Title: PE O-24:1_18:1

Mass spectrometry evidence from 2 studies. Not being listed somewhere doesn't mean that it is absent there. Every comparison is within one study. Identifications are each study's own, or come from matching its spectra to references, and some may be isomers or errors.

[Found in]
* HCT116 spheroids (Homo sapiens) — 1 study
* HT-29 spheroids (Homo sapiens) — 1 study
* MIA PaCa-2 cells (Homo sapiens) — 1 study